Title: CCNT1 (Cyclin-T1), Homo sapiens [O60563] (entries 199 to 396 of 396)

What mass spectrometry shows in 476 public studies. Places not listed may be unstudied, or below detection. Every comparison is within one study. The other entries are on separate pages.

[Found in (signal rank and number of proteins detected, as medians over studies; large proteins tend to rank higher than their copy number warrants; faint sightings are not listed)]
* U2OS cells — #3800 of 7000 (10 studies, middle half 3100 to 4600)
* LS1034 cells — #4000 of 7900 (1 study)
* RPE1 cells — #3300 of 5100 (2 studies, 3100 to 3400)
* hESC-derived organoids — #3900 of 7200 (1 study)
* bone marrow plasma cells — #3500 of 5900 (1 study)
* OVCAR-8 cells — #3700 of 6300 (2 studies, 3400 to 4000)
* QBI-293 cells — #3900 of 7000 (1 study)
* iPSC-derived microglia — #3700 of 6500 (1 study)
* N/TERT keratinocytes — #3200 of 4700 (1 study)
* induced hepatocytes — #3600 of 5900 (1 study)
* A549-hACE2 cells (Homo sapiens with Severe acute respiratory syndrome coronavirus 2) — #3800 of 6700 (1 study)
* iPSC-derived neurons — #4000 of 7500 (2 studies, 3700 to 4400)
* EBC-1 cells — #3900 of 7100 (1 study)
* MEL202 R625G-DEG cells — #4200 of 7900 (1 study)
* PANC-1 cells — #4000 of 7200 (4 studies, 3100 to 4800)
* naive T cells — #3500 of 5400 (1 study)
* KBM-7 cells — #4100 of 7500 (1 study)
* melanoma cells — #4100 of 7400 (1 study)
* HaCaT cells (Homo sapiens with Human alphaherpesvirus 1) — #3600 of 5800 (1 study)
* HPAF-II cells — #3300 of 4900 (1 study)
* RD cells — #4200 of 7700 (2 studies, 3100 to 5300)
* MIA PaCa-2 cells — #3800 of 6500 (6 studies, 2100 to 5400)
* SK-N-BE(2)-C cells — #3300 of 4700 (1 study)
* PNT1A cells — #3500 of 5300 (1 study)
* U-87 MG cells — #4200 of 7900 (2 studies, 3400 to 5100)
* induced pluripotent stem cells — #4200 of 7800 (8 studies, middle half 3200 to 4600)
* SKM-1 cells — #3700 of 6000 (1 study)
* PSN1 cells — #4500 of 8900 (1 study)
* A549-hACE2 cells — #3900 of 6700 (1 study)
* RPMI-8226 cells — #3800 of 6200 (2 studies, 3100 to 4400)
* COR-L24 cells — #4400 of 8500 (1 study)
* fibroblasts (Homo sapiens with human cytomegalovirus) — #3900 of 6600 (1 study)
* GAMG cells — #4000 of 7000 (2 studies, 3700 to 4400)
* LP-1 cells — #4400 of 8100 (1 study)
* HMC3 cells — #4400 of 8100 (2 studies, 4000 to 4700)
* foreskin fibroblasts — #4200 of 7200 (1 study)
* tumor pericytes — #3700 of 5600 (1 study)
* lung tumor — #4100 of 6800 (2 studies, 3900 to 4200)
* MCF10A cells — #4300 of 7300 (4 studies, 3500 to 4700)
* osteoblasts — #4200 of 7100 (1 study)
* cervical squamous cell carcinoma cells — #4000 of 6300 (1 study)
* colorectal cancer organoids — #4000 of 6300 (2 studies, 3800 to 4200)
* LNCaP cells — #4100 of 6600 (3 studies, 4000 to 4100)
* SK-MEL-2 cells — #4100 of 6600 (1 study)
* NCI-H292 cells — #3900 of 6000 (1 study)
* RCC4 cells — #4000 of 6300 (1 study)
* TT cells — #4600 of 8100 (1 study)
* Huh7 cells (Homo sapiens with SARS coronavirus) — #4100 of 6500 (1 study)
* memory T cells — #3800 of 5500 (1 study)
* enteroids — #4000 of 6300 (1 study)
* H441 cells — #4400 of 7600 (3 studies, 1600 to 5400)
* BE(2)-C cells — #4400 of 7400 (1 study)
* SU.86.86 cells — #4500 of 7900 (1 study)
* pericytes — #4100 of 6500 (1 study)
* KM12C cells — #4200 of 6800 (1 study)
* HepG2 cells — #4500 of 7700 (11 studies, middle half 3400 to 4900)
* pericytes (Homo sapiens with Severe acute respiratory syndrome coronavirus 2) — #4200 of 6500 (1 study)
* A549 cells (Homo sapiens with Human adenovirus C serotype 5) — #3900 of 5600 (1 study)
* TEX cells — #4300 of 6800 (1 study)
* ovarian tumor — #4400 of 7300 (1 study)
* NCI-H1975 cells — #4600 of 7900 (1 study)
* mesangial cells — #4300 of 6800 (1 study)
* breast — #4000 of 5900 (1 study)
* pericytes (Homo sapiens with Human immunodeficiency virus 1 with Severe acute respiratory syndrome coronavirus 2) — #4300 of 6500 (1 study)
* fibroblasts (Homo sapiens with Murine respirovirus) — #4600 of 7300 (1 study)
* Huh7 cells (Homo sapiens with MERS coronavirus) — #4500 of 6900 (1 study)
* cultured breast cell line — #4500 of 6900 (1 study)
* HFFF2 cells — #4400 of 6700 (1 study)
* iPSC-derived cardiomyocytes — #5700 of 11000 (1 study)
* BT-474 cells — #4200 of 6100 (3 studies, 2800 to 5700)
* BT-549 cells — #4500 of 7000 (3 studies, 2700 to 4700)
* fibroblasts — #4700 of 7300 (3 studies, 4500 to 4800)
* trophectoderm-like cells — #5100 of 8600 (1 study)
* embryonic stem cells — #4700 of 7200 (5 studies, 3000 to 4700)
* cerebral organoids — #4800 of 7700 (2 studies, 4500 to 5200)
* MEG-01 cells — #4700 of 7300 (2 studies, 4700 to 4800)
* hTERT RPE-1 cells — #4900 of 7800 (2 studies, 4700 to 5100)
* mammary xenograft tumor (Homo sapiens with Mus musculus) — #5000 of 8100 (1 study)
* mobilized peripheral blood CD34+ cells — #5100 of 8300 (1 study)
* kidney tubulointerstitium — #4600 of 6800 (1 study)
* iPSC-derived retinal pigment epithelium — #4900 of 7600 (1 study)
* glioblastoma cells — #4800 of 7200 (1 study)
* retinal pigment epithelium — #4700 of 7100 (1 study)
* lung — #5600 of 9800 (2 studies, 5400 to 5700)
* WM239A cells — #4800 of 7100 (1 study)
* cancer cell lines — #4800 of 6900 (2 studies, 4500 to 5000)
* iPSC-derived cardiac cells — #4800 of 6800 (1 study)
* leukemic stem/progenitor cells — #5200 of 7800 (1 study)
* NCI-H660 cells — #5800 of 9500 (1 study)
* colon organoids — #5200 of 7500 (1 study)
* head and neck squamous cell carcinoma tumor — #5800 of 9200 (1 study)
* brain endothelial cells — #5800 of 8500 (1 study)
* SW1463 cells — #6000 of 8600 (1 study)
* colorectal tumor — #6700 of 10000 (1 study)

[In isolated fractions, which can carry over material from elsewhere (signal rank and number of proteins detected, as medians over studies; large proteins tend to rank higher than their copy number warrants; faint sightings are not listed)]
* H1299 cells, nuclear inclusions — #620 of 3300 (1 study)
* HCT116 cells, nucleus — #610 of 2300 (1 study)
* AMO-1 cells, cell surface — #830 of 3300 (1 study)
* iPSC-derived motor neurons, synaptosomes — #960 of 3300 (1 study)

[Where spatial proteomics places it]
* nucleus — U2OS cells, NCI-H1568 cells, NCI-H1975 cells, NCI-H2009 cells, HEK293 cells, SGBS preadipocytes, CFBE41o- cells
* nucleosol — HCC827 cells, MCF7 cells, NCI-H322 cells

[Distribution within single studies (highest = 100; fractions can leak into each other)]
* LCC2 cells 100, MCF7 cells 72, SK-BR-3 cells 68, HCC1569 cells 66, down to HCC70 cells 53
* RKO cells 100, HT-29 cells 61, induced pluripotent stem cells 31
* OCI-AML2 cells 100, SIG-M5 cells 96, THP-1 cells 90, UT-7 cells 87, down to SKM-1 cells 25
* KYSE-270 cells 100, COR-L24 cells 55, TT cells 47, SU.86.86 cells 45
* HCT116 cells 100, U2OS cells 66, HEK293T cells 64, RPE1 cells 42
* Jurkat cells 100, K562 cells 94, SK-MEL-2 cells 92, SK-MEL-147 cells 92, down to NCI-H1975 cells 36
* SW1990 cells 100, PANC-1 cells 78, MIA PaCa-2 cells 60, Panc 10.05 cells 38, down to AsPC-1 cells 27
* PH5CM-LTb1 cells 100, PH5CH-LTm cells 99, PH5CH cells 89, SNU-182 cells 74, down to Huh7 cells 41

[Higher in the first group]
* CR-1-31-B (10 nM, 36 h) vs DMSO, in human A375 melanoma cells: 1.6-fold (n=4)
* EBV infection (4 days) vs uninfected, in primary B cells isolated from human peripheral blood and cultured: 1.4-fold (n=3)
* EBV infection (7 days) vs uninfected, in primary B cells isolated from human peripheral blood and cultured: 1.3-fold (n=3)
* embryoid bodies vs iPSCs, in embryoid bodies differentiated from human hi12 iPSCs vs human hi12 induced pluripotent stem cells: 1.6-fold (n=3)
* DAP5 shRNA knockdown vs non-targeting shRNA, in human H9 embryonic stem cells grown on Matrigel after passage on mouse feeder fibroblasts: 2.2-fold (n=4)
* ATP5MG-tFT expression vs no fusion protein, in human HEK293 Flp-In T-REx cells: quantified only in ATP5MG-tFT (n=4)
* HCMV infection (72 h) vs mock, in wild-type cells, in human HFF-1 foreskin fibroblasts: 2.2-fold (n=4)
* iPSC 201B7 vs parental dermal fibroblasts, in human induced pluripotent stem cells 201B7 vs human dermal fibroblasts HDF1388 in culture: 1.8-fold (n=3)
* day 4 of differentiation vs day 0 iPSCs, in human Ff-I01 iPSCs differentiated into hepatocyte-like cells in 2D culture: 1.5-fold (n=2)
* day 7 of differentiation vs day 0 iPSCs, in human Ff-I01 iPSCs differentiated into hepatocyte-like cells in 2D culture: 2-fold (n=3)
* day 9 of differentiation vs day 0 iPSCs, in human Ff-I01 iPSCs differentiated into hepatocyte-like cells in 2D culture: 1.9-fold (n=3)
* chronic BRAF-inhibitor resistant vs parental, both DMSO-treated, in human K029A melanoma cells: 1.3-fold (n=3)
* 10-fold excess cysteine vs complete medium (24 h), in human K562 cells: 1.5-fold (n=4)
* large cell neuroendocrine carcinoma vs adenocarcinoma, in early-stage non-small cell lung cancer tumours: 1.5-fold (n=10)
* co-culture with neural progenitor cells vs spheroids alone, in human MCF-7 breast cancer cells FACS-sorted from 3D spheroids: 1.3-fold (n=4)
* BCL2 inhibitor (72 h) vs DMSO, in human high-grade serous ovarian cancer cells: 1.9-fold (n=3)
* sotorasib plus JWJ-01-306 vs sotorasib alone (5 days), in human pancreatic ductal adenocarcinoma cells: 1.9-fold (n=3)
* 5 uM brequinar (24 h) vs DMSO, in human PaTu-8988T pancreatic cancer cells: 1.9-fold (n=3)
* SW620 vs SW480 cells, in human SW620 colorectal adenocarcinoma cells vs human SW480 colorectal adenocarcinoma cells: 1.4-fold (n=3)

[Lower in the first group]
* osteogenic induction for 14 days vs growth medium (day 0), mock control cells, in human ASC/TERT1 adipose-derived mesenchymal stem cells carrying an empty vector: 2-fold (n=3)
* cortical organoids (IDMA medium) vs undifferentiated iPSCs, in 10-week cortical organoids differentiated from human induced pluripotent stem cells vs human induced pluripotent stem cells (UCLiOO017-A-1 line): 3.6-fold (n=3)
* cysteine-free medium vs complete medium (24 h), in human HEK293T cells: 1.7-fold (n=4)
* venetoclax-azacitidine resistant subline vs parental, in human HL-60 acute myeloid leukemia cells: 12-fold (n=4)
* Torin2 (24 h) vs DMSO, in human HMC3 microglial cells: 1.7-fold (n=3)
* replicative senescent vs proliferative, both ATP-supplemented, in NP-40-soluble fraction of human IMR90 lung fibroblasts: 1.5-fold (n=4)
* Inflachromene (5 days) vs untreated, in proliferative early-passage human IMR90 lung fibroblasts: 1.5-fold (n=3)
* DMAG-17 (3 days) vs untreated, in proliferative early-passage human IMR90 lung fibroblasts: 1.5-fold (n=3)
* ATG12 knockout vs wild type, in day-12 induced neurons derived from human H9 embryonic stem cells: 1.3-fold (n=3)
* day 7 of neuronal induction vs undifferentiated iPSCs, in human iPSC-derived cells carrying doxycycline-inducible NGN2, cultured feeder-free: 1.6-fold (n=3)
* day 14 of neuronal induction vs undifferentiated iPSCs, in human iPSC-derived cells carrying doxycycline-inducible NGN2, cultured feeder-free: 1.9-fold (n=3)
* palbociclib (7 days) vs DMSO, in serum-containing medium, in human MDA-MB-231 breast cancer cells: 1.7-fold (n=2)
* palbociclib (7 days) vs DMSO, serum-free medium for the last 24 h, in human MDA-MB-231 breast cancer cells: 1.5-fold (n=3)
* radioresistant vs parental (radiosensitive), in human MDA-MB-231 triple-negative breast cancer cells: 2-fold (n=3)
* RMC-7977 (168 h) vs DMSO, in human PANC-1 pancreatic cancer cells: 1.6-fold (n=3)
* doxycycline-induced EWSR1-FLI1 knockdown vs untreated, in human RD-ES Ewing sarcoma cells with doxycycline-inducible EWSR1-FLI1 shRNA: 2.7-fold (n=3)
* day 3 vs day 0 of neuronal induction, 2D culture, in human ReNcell neural stem cells differentiated into neurons: 1.8-fold (n=2)
* day 8 vs day 0 of neuronal induction, 2D culture, in human ReNcell neural stem cells differentiated into neurons: 2.6-fold (n=2)
* day 18 vs day 0 of neuronal induction, 2D culture, in human ReNcell neural stem cells differentiated into neurons: 2.3-fold (n=2)
* day 3 vs day 0 of neuronal induction, 3D culture, in human ReNcell neural stem cells differentiated into neurons: 1.4-fold (n=2); this study has 2 more such comparisons
* Semliki Forest virus infection vs mock, in human THP-1 cells: 1.8-fold (n=4)
* PMA-differentiated M0 macrophages vs undifferentiated THP-1 monocytes, in PMA-differentiated human THP-1 macrophages vs human THP-1 cells: 1.6-fold (n=3)
* aging vs control, in human WI-38 fibroblast cells: 2-fold

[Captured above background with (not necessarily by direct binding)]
* BRD9-TurboID vs mCherry-TurboID control, in streptavidin pull-downs of biotinylated proteins from human A549 cells expressing BRD9-TurboID vs streptavidin pull-downs of biotinylated proteins from human A549 cells expressing mCherry-TurboID: 4-fold (n=3)
* BirA*-TLK2 pull-down vs BirA* alone, in streptavidin pull-downs of biotinylated proteins from human AD-293 cells transiently expressing BirA* fusions, grown with biotin: 3.7-fold (n=9)
* TCL1A antibody pull-down vs IgG isotype control, in immunoprecipitates from human chronic lymphocytic leukemia cells vs immunoprecipitates from human B-cell lysates: quantified only in CLL TCL1A IP (n=3)
* BirA*-CAPAM pull-down vs BirA* alone, in streptavidin BioID pull-downs from human HEK293 T-REx Flp-In cells: 3.1-fold (n=3)
* BirA*-CAPAM pull-down vs NLS-BirA*, in streptavidin BioID pull-downs from human HEK293 T-REx Flp-In cells: 2.2-fold (n=3)
* full-length RNPS1-TurboID vs NLS-TurboID control, in streptavidin pull-downs of biotinylated proteins from human HEK293 Flp-In T-REx cells expressing FLAG-TurboID constructs: 2.7-fold (n=4)
* full-length RNPS1-UltraID vs NLS-UltraID control, in streptavidin pull-downs of biotinylated proteins from human HEK293 Flp-In T-REx cells expressing Myc-UltraID constructs: 3.1-fold (n=4)
* EHMT2-BirA*Flag pull-down vs BirA*Flag alone, in streptavidin pull-downs from human HEK293 cells: 7.5-fold (n=3)
* BirA*Flag-tLT330 pull-down vs BirA*Flag alone, in streptavidin pull-downs from human HEK293 cells: 4.5-fold (n=3)
* tLT330-BirA*Flag pull-down vs BirA*Flag alone, in streptavidin pull-downs from human HEK293 cells: 4.4-fold (n=3)
* N-terminal BirA-PAX3-FOXO1 proximity labelling vs BirA alone, in streptavidin pull-downs of biotinylated proteins from human HEK293T cells: 2.6-fold (n=4)
* organic solvent extraction of cross-linked nucleic acid-protein complexes vs total cell lysate, in human 293T cells: 3.4-fold (n=3)
* FLAG-Nup50 (aa 1-120) pull-down vs empty vector, in anti-FLAG pull-downs from human HEK293T cells: 2.7-fold (n=3)
* MAFG miniTurbo pull-down (DMSO) vs NLS-miniTurbo control, in streptavidin pull-downs of biotinylated proteins from human HEK293T cells expressing miniTurbo fusions: 9-fold (n=2)
* APEX2-lamin A fusion vs free APEX2, in streptavidin pull-downs of biotinylated proteins from live human HEK293T cells expressing APEX2 constructs: 2.8-fold (n=4)
* CEP63 pull-down vs no-antibody control, DMSO-treated, in centrosome-bait immunoprecipitates from iPSC-derived human neural stem cells (day 15): quantified only in CEP63 DMSO (n=4)
* MYB ChIP vs IgG ChIP, both DMSO-treated, in ChIP pull-downs of crosslinked chromatin from human Jurkat cells: 2.5-fold (n=4)
* MYB ChIP vs IgG ChIP, both dTAG-treated, in ChIP pull-downs of crosslinked chromatin from human Jurkat cells: 2.2-fold (n=4)
* AATF pull-down vs normal IgG control, in anti-AATF immunoprecipitates from human KMS-27 multiple myeloma cells vs anti-IgG immunoprecipitates from human KMS-27 multiple myeloma cells: quantified only in AATF IP (n=4)
* IRF9-TurboID vs TurboID-GFP, both with IFN-α2 for 20 min, in streptavidin pull-downs of biotinylated proteins from human MRC-5/hTERT lung fibroblasts expressing TurboID fusions: quantified only in IRF9 20 min (n=3)
* C/EBPα p42-BirA vs BirA alone, in neutravidin pull-downs of biotinylated proteins from human NB4 cells expressing BirA ligase: 3.7-fold (n=8)
* miniTurbo-mCherry-p62 proximity labelling vs mCherry-p62 without miniTurbo, in streptavidin pull-downs of biotinylated proteins from human RPE1 cells stably expressing mCherry-p62: 2.9-fold (n=4)
* TurboID-PML wild type vs TurboID alone, in streptavidin pull-downs from human U2OS cell lines stably expressing TurboID constructs: 19-fold (n=3)
* TurboID-PML 3MAS mutant vs TurboID alone, in streptavidin pull-downs from human U2OS cell lines stably expressing TurboID constructs: 33-fold (n=3)
* TurboID-PML wild type vs TurboID alone, both with arsenic trioxide, in streptavidin pull-downs from human U2OS cell lines stably expressing TurboID constructs: quantified only in PML WT ATO (n=3)
* myc-BirA*-TLE1 proximity labelling vs myc-BirA* alone, in streptavidin pull-downs from human U2OS cells expressing myc-BirA* constructs: 3.2-fold (n=2)
* myc-BirA*-TLE3 proximity labelling vs myc-BirA* alone, in streptavidin pull-downs from human U2OS cells expressing myc-BirA* constructs: 3.1-fold (n=2)
* TurboID-Δ133p53β pull-down vs TurboID alone, in streptavidin pull-downs from human U2OS Flp-In T-REx cells expressing TurboID fusions, induced with tetracycline for 24 h: 2.1-fold (n=3)

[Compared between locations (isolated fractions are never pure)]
* nucleus vs cytosol, resting cells, in Homo sapiens CD4+ T cells: 3.6-fold higher (n=3)
* nucleus vs cytoplasm in mock-infected cells, in Homo sapiens cultured cells: 5.9-fold higher (n=4)
* nuclear fraction vs cytoplasmic fraction, in Homo sapiens HEK293F cells: 8-fold higher (n=4)
* microsomes vs cell lysate, in human HEK293T cells expressing cleavable epitope-tagged REEP5: 1.4-fold lower (n=3)
* microsomes vs cell lysate, in human HEK293T cells expressing cleavable epitope-tagged SEC61b: 1.6-fold lower (n=3)
* HepG2 cells vs PH5CH hepatocytes, in Homo sapiens: 2-fold lower (n=3)
* HT-29 cells vs iPSCs, in Homo sapiens: 2-fold higher (n=3)
* nucleus vs whole cell input, in human neural stem cells: 1.6-fold higher (n=4)
* RKO cells vs iPSCs, in Homo sapiens: 3.2-fold higher (n=3)
* fibroblast-like synoviocytes vs mesenchymal stromal cells, in Homo sapiens: 3.9-fold lower (n=5)

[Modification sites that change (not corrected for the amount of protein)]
* K390 acetylation (O60563): KANSL2 knockout vs wild type, in human JJN3 multiple myeloma cells: 2-fold higher (n=4)
* K404 acetylation (O60563): KANSL2 knockout vs wild type, in human JJN3 multiple myeloma cells: 2-fold higher (n=4)
* S340 phosphorylation (O60563): 10% serum (10 min) vs untreated, in human DLD-1 cells: 2.4-fold higher (n=4)
* S340 phosphorylation (O60563): 10% serum (10 min) vs untreated, in human ML-1 cells: 2.5-fold higher (n=4)
* S564 phosphorylation (O60563): 10% serum (10 min) vs untreated, in human HaCaT cells: 32-fold higher (n=4)
* S577 phosphorylation (O60563): 30 min anti-IgM stimulation vs unstimulated, both with DMSO solvent, in human BL-2 Burkitt lymphoma cells: 1.4-fold higher (n=2)
* S577 phosphorylation (O60563): 10% serum (10 min) vs untreated, in human cardiac myocytes (HCM) in culture: 5.1-fold higher (n=4)
* S577 phosphorylation (O60563): 10% serum (10 min) vs untreated, in human DLD-1 cells: 23-fold higher (n=4)
* S577 phosphorylation (O60563): 10% serum (10 min) vs untreated, in human ML-1 cells: 4.2-fold higher (n=4)
* Y392 phosphorylation (O60563): 10% serum (10 min) vs untreated, in human HaCaT cells: 1.9-fold higher (n=4)